Title: PA3297 (Probable ATP-dependent helicase) in Pseudomonas aeruginosa [Q9HYU6]

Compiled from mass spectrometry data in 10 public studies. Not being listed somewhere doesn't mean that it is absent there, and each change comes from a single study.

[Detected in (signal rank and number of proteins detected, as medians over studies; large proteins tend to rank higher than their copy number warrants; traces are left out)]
cultured cells (Pseudomonas aeruginosa with Pseudomonas phage WCHPA-P1) | no. 810 of 3400 (1 study)
cultured cells (Pseudomonas aeruginosa with Pseudomonas phage phiKZ) | no. 830 of 3000 (2 studies, 460 to 1200)
cultured cells | no. 1400 of 3300 (7 studies, 460 to 2200)
intracellular in epithelial cells (Pseudomonas aeruginosa with Homo sapiens) | no. 2500 of 4200 (1 study)

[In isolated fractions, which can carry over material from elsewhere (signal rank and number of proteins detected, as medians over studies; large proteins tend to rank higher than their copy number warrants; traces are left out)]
cultured cells, extracellular vesicles | no. 390 of 1800 (1 study)